Small molecules identified in mouse feces by library matching

Feces were collected from mice in a study of how APE1 protects the digestive tract from DNA damage set off by bacterial infection. APE1 is the main apurinic/apyrimidinic endonuclease of base excision repair, cutting DNA at sites where a damaged base has been removed. The samples were extracted with methanol and analysed by reversed-phase liquid chromatography with tandem mass spectrometry in positive mode, and compounds were named by matching their fragment spectra to libraries.

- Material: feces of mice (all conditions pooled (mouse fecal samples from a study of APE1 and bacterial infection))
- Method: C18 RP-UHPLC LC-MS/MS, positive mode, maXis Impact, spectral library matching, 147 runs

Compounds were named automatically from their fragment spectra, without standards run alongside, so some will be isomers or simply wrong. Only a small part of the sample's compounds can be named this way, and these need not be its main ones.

| name | runs seen in |
| --- | --- |
| Tryptophan | 137/147 |
| Tyrosine | 135/147 |
| 12-Ketolithocholic acid | 122/147 |
| Diferuloylputrescine | 105/147 |
| Tetrahydroharman-3-carboxylic acid | 94/147 |
| Dicoumaroylspermidine | 71/147 |
| Xanthurenic acid | 62/147 |
| Lumichrome | 61/147 |
| Trihydroxycholestanoic acid | 58/147 |
| Nicotinic acid | 54/147 |
| Adenine | 46/147 |
| Riboflavin | 37/147 |
| Lithocholic acid | 34/147 |
| N1-Methyl-2-pyridone-5-carboxamide | 29/147 |
| Kynurenic acid | 27/147 |
| Oxindole-3-acetic acid | 21/147 |
| 3alpha,6beta,7beta,12alpha-Tetrahydroxy-5beta-cholan-24-oic acid | 20/147 |
| Taurohyocholic acid | 17/147 |
| Phenylalanine | 14/147 |
| Cholic acid | 13/147 |
| N6-Succinyladenosine | 12/147 |
| 5-Hydroxyindoleacetic acid | 10/147 |
| N6-Threonylcarbamoyladenosine | 8/147 |

Several bile acids appear, including cholic, lithocholic and 12-ketolithocholic acid, alongside tryptophan breakdown products such as xanthurenic acid, kynurenic acid and oxindole-3-acetic acid, which reflect host and microbial metabolism in the gut. Some of the other names are plant compounds that most likely come from the chow, such as the hydroxycinnamoyl polyamines diferuloylputrescine and dicoumaroylspermidine. Lumichrome, a breakdown product of riboflavin, is found together with riboflavin itself.